# Escherichia coli Broad specificity amino-acid racemase YgeA (ygeA) [P03813]

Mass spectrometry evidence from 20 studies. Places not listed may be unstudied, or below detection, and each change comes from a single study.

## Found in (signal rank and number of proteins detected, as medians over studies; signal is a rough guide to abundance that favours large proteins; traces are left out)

cultured cells: rank 1200 of 2200 (17 studies, middle half 920 to 1300)
cultured cells (Escherichia coli with Escherichia phage hildybeyeler): rank 1500 of 2400 (1 study)
cultured cells (Escherichia coli with Escherichia virus T7): rank 1800 of 2700 (1 study)

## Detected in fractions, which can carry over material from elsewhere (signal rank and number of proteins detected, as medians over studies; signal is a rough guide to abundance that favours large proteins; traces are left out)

cultured cells, soluble fraction: rank 570 of 2100 (1 study)

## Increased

soluble fraction of E. coli delta metC cells grown in minimal medium to stationary phase | Resc4 expression vs natural metC expression | 1.6x (n=3)

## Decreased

Escherichia coli cells grown in M9 minimal medium | glucose plus casamino acids vs glucose only, strain LY177 | 1.9x (n=3)